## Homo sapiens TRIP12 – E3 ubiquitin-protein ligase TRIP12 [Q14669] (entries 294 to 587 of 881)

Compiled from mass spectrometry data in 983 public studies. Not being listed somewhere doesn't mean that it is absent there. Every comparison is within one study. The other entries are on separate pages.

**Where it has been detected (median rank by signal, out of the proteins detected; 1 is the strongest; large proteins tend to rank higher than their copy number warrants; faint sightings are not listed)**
umbilical vein endothelial cells — #2000 of 5600 (4 studies, 1200 to 2300)
brain microvascular endothelial cells — #1900 of 4900 (5 studies, 1700 to 2700)
hESC-derived organoids — #2300 of 7200 (1 study)
NBL-S cells — #1700 of 3900 (1 study)
retinal pigment epithelium — #2300 of 7100 (1 study)
ChiPS4 cells — #1700 of 3900 (1 study)
BxPC-3 cells — #1600 of 3400 (2 studies)
bronchial epithelial cells — #2000 of 5500 (1 study)
melanoma — #2300 of 7400 (2 studies, 2000 to 2700)
synovial fibroblasts — #2100 of 6000 (1 study)
THP-1 macrophages — #2000 of 5500 (7 studies, 1100 to 3800)
OE19 cells — #1600 of 3200 (1 study)
H292 cells — #1100 of 1700 (1 study)
pluripotent stem cells — #2100 of 5600 (1 study)
sputum — #1400 of 2600 (1 study)
LS174T cells — #2100 of 6000 (1 study)
brain endothelial cells — #2500 of 8500 (1 study)
LNCaP AI cells — #2300 of 6700 (1 study)
HEK293 cells — #2200 of 6500 (40 studies, middle half 1700 to 3000)
T cells — #1800 of 4400 (5 studies, 1700 to 2700)
RCC4 cells — #2200 of 6300 (1 study)
MOLM-13 cells — #1900 of 4800 (4 studies, 1200 to 2600)
NLF cells — #1700 of 3600 (1 study)
Jurkat cells — #2200 of 6500 (14 studies, middle half 1800 to 2800)
U2OS cells — #2000 of 5000 (19 studies, middle half 1400 to 2400)
cortical organoids — #2000 of 4900 (3 studies, 1200 to 2100)
EOL-1 cells — #2100 of 5900 (1 study)
astrocytes — #1900 of 4800 (2 studies, 1500 to 2400)
colon organoids — #1600 of 3300 (3 studies, 1500 to 3100)
MOLT-16 cells — #1600 of 3400 (1 study)
bronchial epithelial cells (Homo sapiens with Severe acute respiratory syndrome-related coronavirus) — #2100 of 5400 (1 study)
monocytes (Homo sapiens with Zika virus) — #1500 of 2800 (1 study)
SUP-T1 cells — #1600 of 3100 (1 study)
HMy2.C1R cells — #2500 of 7700 (1 study)
QH cells — #1700 of 3500 (1 study)
aortic endothelial cells — #2600 of 8600 (1 study)
BT-474 cells — #2200 of 5800 (4 studies, 1100 to 3800)
iPSC-derived neurons — #2300 of 6900 (5 studies, 1300 to 3700)
enteroids — #2300 of 6300 (1 study)
PL-21 cells — #2200 of 5700 (1 study)
U937 cells — #2200 of 6100 (4 studies, 1000 to 2600)
KARPAS-45 cells — #1600 of 3400 (1 study)
CCRF-CEM cells — #1700 of 3600 (1 study)
Huh1 cells — #2200 of 5900 (2 studies, 940 to 3400)
naive T cells — #2100 of 5400 (1 study)
NCI-H838 cells — #1600 of 3100 (1 study)
MEG-01 cells — #2400 of 7300 (2 studies, 1500 to 3400)
activated CD4+ T cells — #1700 of 3400 (1 study)
RPE1 cells — #1900 of 4600 (3 studies, 1200 to 2100)
HSC-6 cells — #1600 of 3200 (1 study)
mesangial cells — #2400 of 6800 (1 study)
Expi293F cells — #1700 of 3400 (1 study)
VL-17A cells — #2300 of 6100 (1 study)
heart left ventricle — #2400 of 6800 (2 studies, 2000 to 2800)
GSC456 glioblastoma stem cells — #2400 of 7000 (1 study)
143B cells — #2000 of 4500 (1 study)
SK-N-BE(2) cells (Homo sapiens with Human alphaherpesvirus 3) — #2200 of 5600 (1 study)
Huh7 cells — #2500 of 7400 (9 studies, middle half 1500 to 2900)
786-O cells — #1400 of 2200 (1 study)
HL-60 cells — #2200 of 5700 (3 studies, 690 to 2300)
OMM2.3 cells — #1700 of 3300 (1 study)
pancreatic tumor — #2700 of 8200 (2 studies, 2100 to 3200)
H9 embryonic stem cells — #2000 of 4600 (1 study)
PEER cells — #1700 of 3400 (1 study)
lung endothelial cells — #2700 of 8500 (1 study)
intestinal epithelial cell monolayers — #2200 of 5500 (1 study)
HPB-ALL cells — #1700 of 3200 (1 study)
NCI-H1650 cells — #1700 of 3300 (1 study)
medulloblastoma — #2600 of 7700 (2 studies, 2500 to 2700)
MV4-11 cells — #2400 of 6300 (6 studies, 1600 to 4500)
HepAD38 cells — #2000 of 4400 (1 study)
kidney endothelial cells — #2800 of 8500 (1 study)
LGG275 astrocytoma cells — #2200 of 5300 (1 study)
NCI-H292 cells — #1300 of 2000 (1 study)
AMO-1 cells — #2200 of 5300 (1 study)
RPTEC/TERT1 cells — #1900 of 4000 (1 study)
intermediate monocytes — #1900 of 4100 (1 study)
medulloblastoma tumor — #2700 of 8300 (1 study)
T47D cells — #2300 of 5700 (4 studies, 1700 to 3600)
RERF-LC-KJ cells — #1700 of 3300 (1 study)
CD8+ CAR-T cells — #2400 of 6400 (1 study)
GAMG cells — #2500 of 7000 (2 studies, 1500 to 3500)
DAOY cells — #2300 of 5900 (2 studies, 2200 to 2400)
SW480 cells — #2500 of 6900 (7 studies, 460 to 3400)
oocytes — #1300 of 1900 (1 study)
memory T cells — #2300 of 5500 (1 study)
blood neutrophils — #1900 of 4000 (6 studies, 1400 to 2800)
granulosa cells — #2200 of 5200 (2 studies, 1600 to 2700)
PC-3 cells — #2400 of 6400 (9 studies, middle half 2000 to 2900)
JeKo-1 cells — #2300 of 5500 (1 study)
KGN cells — #1900 of 4100 (3 studies, 1800 to 2400)
Merkel cell carcinoma xenograft tumor (Homo sapiens with Mus musculus) — #3200 of 11000 (1 study)
DU145 cells — #2400 of 6200 (2 studies, 2000 to 2900)
OVCAR-8 cells — #2400 of 6300 (2 studies, 1100 to 3700)
WaGa cells (Homo sapiens with Merkel cell polyomavirus) — #2000 of 4200 (1 study)
P12-ICHIKAWA cells — #1800 of 3300 (1 study)
white matter — #2500 of 6900 (1 study)
KURAMOCHI cells — #2200 of 5100 (1 study)
keratinocytes — #2100 of 4600 (2 studies, 1800 to 2300)
A549-ACE2 cells (Homo sapiens with Severe acute respiratory syndrome-related coronavirus) — #2300 of 5700 (1 study)
LP-1 cells — #2800 of 8100 (1 study)
H226 cells — #1700 of 3100 (1 study)
Caki-1 cells — #1800 of 3400 (1 study)
NCI-H2030 cells — #2500 of 6500 (2 studies, 2000 to 3000)
epidermis of skin equivalent — #1900 of 3700 (1 study)
CA1 region of hippocampus — #2300 of 5300 (1 study)
SK-OV-3 cells — #2100 of 4400 (4 studies, 1600 to 2500)
adipose-derived stem cells — #1700 of 3100 (1 study)
iPSC-derived cardiomyocyte differentiation culture — #2100 of 4400 (1 study)
ovarian tumor — #2700 of 7300 (3 studies, 2500 to 4900)
BLM cells — #2800 of 7700 (1 study)
DLD-1 cells — #2100 of 4200 (8 studies, middle half 1800 to 2300)
JHOC-5 cells — #2600 of 6900 (2 studies, 2400 to 2900)
induced regulatory T cells — #1900 of 3500 (1 study)
breast — #2600 of 6600 (2 studies, 1400 to 3800)
trophoblast stem cells — #2300 of 5200 (2 studies, 1300 to 3300)
acute myeloid leukemia cells — #2100 of 4300 (1 study)
OPM-2 cells — #2900 of 8100 (1 study)
A431 cells — #2900 of 8000 (2 studies, 2200 to 3500)
EA.hy926 cells — #2800 of 7900 (2 studies, 2400 to 3300)
pluripotent stem cell-derived neurons — #2000 of 4100 (1 study)
HSB-2 cells — #1900 of 3300 (1 study)
cardiac endothelial cells — #3000 of 8400 (1 study)
liver endothelial cells — #3000 of 8400 (1 study)
low-grade serous ovarian carcinoma cell lines — #2400 of 5500 (1 study)
coronary artery endothelial cells — #2300 of 4800 (1 study)
AML blasts — #2500 of 5800 (2 studies, 2100 to 2800)
MCF10A cells — #2800 of 7200 (5 studies, 1200 to 3100)
skin — #2300 of 4700 (3 studies, 2100 to 2800)
WPMY-1 cells — #1800 of 3100 (1 study)
breast tumor — #2300 of 4700 (4 studies, 2000 to 2700)
bone marrow plasma cells — #2600 of 5900 (1 study)
VCaP cells — #2600 of 6300 (2 studies, 2200 to 3000)
SEM cells — #3000 of 8100 (1 study)
Caco-2 cells (Homo sapiens with Severe acute respiratory syndrome coronavirus 2) — #2400 of 5200 (3 studies, 1400 to 2800)
iPSC-derived astrocytes — #2800 of 6800 (4 studies, 1700 to 3200)
blood outgrowth endothelial cells — #3100 of 8300 (1 study)
PNT1A cells — #2400 of 5300 (1 study)
iPSC-derived cardioids — #2300 of 4600 (1 study)
HPAF-II cells — #2400 of 4900 (1 study)
proximal tubular epithelial cells — #2700 of 6400 (1 study)
prefrontal cortex — #3100 of 8500 (1 study)
UMRC-2 cells — #1700 of 2400 (1 study)
NCI-H1975 cells — #2500 of 5500 (2 studies, 1700 to 3300)
colorectal tumor — #2700 of 6100 (3 studies, 2400 to 4600)
iPSC-derived cardiomyocytes — #2700 of 6200 (5 studies, 2000 to 4000)
AML cells — #2600 of 5800 (4 studies, 740 to 4000)
colon mucosa — #2400 of 4900 (1 study)
endothelial colony forming cells — #3100 of 8300 (1 study)
EGI-1 cells — #2600 of 5800 (1 study)
SCC-25 cells — #2000 of 3300 (1 study)
liver — #2800 of 6600 (4 studies, 180 to 4300)
peripheral blood leukocytes — #2200 of 4100 (1 study)
gingival fibroblasts (Homo sapiens with Human alphaherpesvirus 1) — #2500 of 5200 (1 study)
H460 cells — #2400 of 4800 (2 studies, 1500 to 3200)
PLB-985 cells — #2700 of 5900 (1 study)
CD4+ CAR-T cells — #2500 of 5100 (1 study)
lung tumor — #2700 of 5900 (2 studies, 1800 to 3500)
ovarian carcinoma — #2300 of 4400 (1 study)
BE(2)-C cells — #2600 of 5400 (2 studies, 2400 to 2700)
CD34+ bone marrow cells — #2200 of 4100 (1 study)
ACHN cells — #2000 of 3400 (1 study)
LN-229 cells — #1900 of 2900 (1 study)
neural progenitor cells — #3000 of 7300 (3 studies, 2200 to 3300)
hepatocytes — #2500 of 5100 (3 studies, 2200 to 2600)
ACH-3P cells — #1800 of 2600 (1 study)
mature monocyte-derived dendritic cells (Homo sapiens with human herpesvirus 1) — #2200 of 3800 (1 study)
K562 cells — #2900 of 6900 (18 studies, middle half 2200 to 3700)
kidney tubules — #2500 of 5000 (1 study)
adrenal gland — #2900 of 6900 (2 studies, 2200 to 3600)
neuroblastoma cells — #2200 of 3800 (1 study)
ECRF24 cells — #2000 of 3300 (1 study)
SNU-387 cells — #2800 of 6300 (2 studies, 2300 to 3400)
meibomian gland carcinoma cells — #2200 of 3800 (1 study)
brain — #2700 of 5700 (2 studies, 2200 to 3200)
MM.1S cells — #2900 of 6400 (6 studies, 1300 to 4700)
H441 cells — #3200 of 7700 (2 studies, 3000 to 3300)
neutrophils — #2000 of 3200 (3 studies, 1900 to 3200)
SK-MEL-147 cells — #3200 of 8000 (1 study)
kidney — #2600 of 5200 (2 studies, 1900 to 3300)
midbrain organoids — #2900 of 6300 (1 study)
macrophages — #2200 of 3600 (2 studies, 2000 to 2300)
Caco-2 cells — #2800 of 6000 (4 studies, 450 to 3300)
dental pulp stem cells — #2400 of 4400 (1 study)
LNCaP cells — #2900 of 6300 (4 studies, 1700 to 4400)
pancreatic duct-like organoids — #2600 of 5000 (2 studies, 2300 to 2900)
luminal progenitor cells — #2800 of 5800 (1 study)
double-positive cells — #2800 of 5800 (1 study)
olfactory neuroepithelial cells — #2000 of 2900 (1 study)
JSQ-3 cells — #2100 of 3300 (1 study)
SCC61 cells — #2100 of 3300 (1 study)
NIH:OVCAR-3 cells — #2600 of 4900 (1 study)
skin fibroblasts — #2400 of 4300 (4 studies, 1000 to 2800)
mature monocyte-derived dendritic cells — #2300 of 3800 (1 study)
A2780 cells — #3200 of 7300 (3 studies, 1800 to 3400)
stem cell-derived islets — #2600 of 4700 (1 study)
HCT-15 cells — #2900 of 5900 (2 studies, 1600 to 4200)
bronchoalveolar lavage fluid — #2600 of 4600 (1 study)
leukemic stem/progenitor cells — #3400 of 7800 (1 study)
BT40 cells — #2600 of 4600 (1 study)
neurons — #2900 of 5800 (1 study)
lung — #2900 of 5800 (3 studies, 2000 to 3600)
IMR-90 cells — #3300 of 7500 (1 study)
LOUCY cells — #2300 of 3600 (1 study)
dermal fibroblasts — #2900 of 5800 (7 studies, 2600 to 3600)
femoral artery — #2300 of 3600 (1 study)
SK-HEP-1 cells — #2300 of 3600 (1 study)
iPSC-derived midbrain progenitor cells — #3100 of 6700 (1 study)
Capan-2 cells — #2700 of 4900 (1 study)
KCNR cells — #3600 of 8700 (1 study)
aortic smooth muscle cells — #2800 of 5300 (1 study)
sperm — #2700 of 5000 (4 studies, 2000 to 3100)
LX-2 cells — #3300 of 7300 (2 studies, 3300 to 3400)
monocyte-derived macrophages — #3000 of 5800 (5 studies, 2200 to 3800)
tonsil — #2800 of 5000 (1 study)
HK-2 cells — #2700 of 4600 (2 studies, 2300 to 3000)
stratum corneum — #2300 of 3500 (1 study)
pheochromocytoma cells — #2400 of 3600 (1 study)
mammary epithelial and breast cancer cell lines — #2600 of 4300 (1 study)
C3A cells — #2400 of 3400 (1 study)
ALL-SIL cells — #2300 of 3300 (1 study)
chronic lymphocytic leukemia cells — #2500 of 3800 (3 studies, 2100 to 2600)
glioma stem cells — #3400 of 7000 (3 studies, 2200 to 4900)
HK-2 cells (Homo sapiens with Severe acute respiratory syndrome coronavirus 2) — #2700 of 4300 (1 study)
ME-1 cells — #3100 of 5800 (1 study)
Ramos cells — #3000 of 5400 (4 studies, 1600 to 3700)
left ventricle — #3300 of 6700 (2 studies, 2900 to 3700)
22Rv1 cells — #2900 of 5100 (6 studies, 1900 to 4400)
pancreatic stroma — #3000 of 5300 (1 study)
bone marrow mesenchymal progenitor cells — #2400 of 3500 (1 study)
liver metastasis — #3400 of 7000 (1 study)
SK-N-BE(2) cells — #3300 of 6600 (2 studies, 2100 to 4600)
HEL cells — #3100 of 5500 (1 study)
MAST109 cells — #3900 of 8700 (1 study)
KM12C cells — #3400 of 6800 (1 study)
SK-N-BE(2)-C cells — #2900 of 4700 (1 study)
microglia — #3600 of 7200 (1 study)
liver spheroids — #3200 of 5900 (1 study)
telencephalic organoids — #3200 of 5900 (1 study)
nasal epithelium ALI culture — #2800 of 4300 (1 study)
colon — #3200 of 5600 (2 studies, 2500 to 3800)
hippocampus — #3100 of 5300 (1 study)
MKL-1 cells (Homo sapiens with Merkel cell polyomavirus) — #2700 of 3900 (1 study)
LPS141 cells — #3800 of 8200 (1 study)
kidney cortex — #3300 of 6200 (1 study)
vertebra — #3200 of 5700 (1 study)
exocrine pancreas parenchyma — #3300 of 5900 (1 study)
Mast97 cells — #4000 of 8700 (1 study)
nasal epithelium ALI culture (Homo sapiens with Severe acute respiratory syndrome coronavirus 2) — #2800 of 4300 (1 study)
articular chondrocytes — #3700 of 7200 (1 study)
Kasumi-1 cells — #3300 of 5900 (1 study)
monocyte-derived mature dendritic cells — #2700 of 3900 (1 study)
craniopharyngioma — #3100 of 5300 (1 study)
monocyte-derived mature dendritic cells (Homo sapiens with Human alphaherpesvirus 1) — #2700 of 3900 (1 study)
pancreatic islets — #3600 of 6900 (1 study)
germinal vesicle oocytes — #3400 of 6000 (1 study)
IGROV1 cells — #3100 of 5200 (1 study)
transplanted colon organoids — #3600 of 6700 (1 study)
pelvis — #3200 of 5400 (1 study)
HEK293A cells — #2900 of 4400 (1 study)
EBC-1 cells — #3700 of 7100 (1 study)
kidney tubulointerstitium — #3600 of 6800 (1 study)
head and neck squamous cell carcinoma tumor — #4200 of 9200 (1 study)
pancreas — #3500 of 6300 (2 studies, 3400 to 3600)
skin-derived mast cells — #2800 of 4100 (1 study)
synovial membrane — #3700 of 7000 (1 study)
jejunal enteroids — #3600 of 6700 (1 study)
kidney organoids — #2900 of 4200 (1 study)
differentiated neural progenitor cells — #3400 of 5900 (1 study)
mobilized peripheral blood CD34+ cells — #4100 of 8300 (1 study)
prostate cancer cells — #4100 of 8400 (2 studies, 3700 to 4500)
induced hepatocytes — #3500 of 5900 (1 study)
cultured adipocytes — #3500 of 6000 (1 study)
exocrine pancreas — #3500 of 5800 (2 studies, 3100 to 4000)
myotubes — #3200 of 4800 (1 study)
intestinal organoid monolayers (Homo sapiens with microbial community) — #3700 of 6300 (1 study)
KM12SM cells — #3800 of 6700 (1 study)
CaOV3 cells — #3300 of 5000 (1 study)
dentate gyrus — #3300 of 4900 (1 study)
SK-MEL-239 cells — #3200 of 4700 (1 study)
oral squamous cell carcinoma — #3200 of 4600 (1 study)
vertebra bone marrow — #3500 of 5400 (1 study)
OVSAHO cells — #3300 of 5000 (1 study)
blastocyst — #3600 of 5800 (1 study)
Ishikawa cells — #4000 of 6800 (1 study)
colon goblet cells — #3900 of 6800 (1 study)
skull — #3500 of 5100 (1 study)
cardiac organoids — #4000 of 6600 (1 study)
anterior lens capsule — #3600 of 5500 (1 study)
iPSC-derived dopaminergic neurons — #4600 of 8800 (1 study)
myocardium — #3900 of 6000 (1 study)
mammary xenograft tumor (Homo sapiens with Mus musculus) — #4700 of 8300 (1 study)
skin organoid epidermis — #4300 of 7100 (1 study)
jejunal mucosa — #4300 of 6400 (1 study)